Title: Arabidopsis thaliana Membrane steroid-binding protein 1 (MSBP1)

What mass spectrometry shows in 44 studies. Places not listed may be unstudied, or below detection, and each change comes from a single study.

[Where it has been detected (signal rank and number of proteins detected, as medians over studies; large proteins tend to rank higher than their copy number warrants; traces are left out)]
leaf trichomes — no. 470 of 940 (1 study)
cell suspension culture — no. 1200 of 4800 (1 study)
whole plant — no. 1500 of 4600 (5 studies, 760 to 2800)
leaf — no. 1300 of 2900 (6 studies, 690 to 2400)
seed — no. 2200 of 7800 (1 study)
seedling — no. 1800 of 4200 (14 studies, middle half 1200 to 2100)
root — no. 2400 of 5700 (6 studies, 1000 to 3200)
shoot — no. 2200 of 4400 (5 studies, 1600 to 3800)
cultured cells — no. 2000 of 3500 (3 studies, 1600 to 2700)
mature pollen — no. 2100 of 3700 (1 study)
leaf epidermis (Arabidopsis thaliana with Fusarium graminearum) — no. 2200 of 3600 (1 study)
rosette — no. 2800 of 4600 (2 studies, 2100 to 3500)
leaf epidermis — no. 2500 of 3700 (1 study)

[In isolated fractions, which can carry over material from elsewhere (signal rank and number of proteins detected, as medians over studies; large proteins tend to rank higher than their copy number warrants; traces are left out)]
root, plasma membrane — no. 660 of 4800 (1 study)
seed, polysomes — no. 960 of 5300 (1 study)
seed, monosomes — no. 1700 of 6300 (1 study)

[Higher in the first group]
rosette leaves of hydroponically grown Arabidopsis thaliana Col-0 plants; simultaneous copper and iron deficiency vs control: 1.6-fold (n=4)

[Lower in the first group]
seeds of Arabidopsis thaliana accession Col-0; imbibed (48 h) vs after-ripened seeds, monosomal fraction: 3.6-fold (n=3)
whole seedlings of Arabidopsis thaliana Col-0 grown 3 days in the dark; 96 h white light vs 0 h (etiolated): 4.5-fold (n=3)

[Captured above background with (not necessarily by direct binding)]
streptavidin pull-downs from roots of Arabidopsis thaliana seedlings fed biotin; CASP1-TurboID vs cytosolic TurboID: 15-fold (n=3)
streptavidin pull-downs from roots of Arabidopsis thaliana seedlings fed biotin; CASP1-TurboID vs plasma membrane TurboID (SYP122): 15-fold (n=3)
streptavidin pull-downs of biotinylated proteins from 4-day-old Arabidopsis thaliana seedlings; PNET1-TurboID pull-down vs wild type: quantified only in PNET1-TurboID (n=2)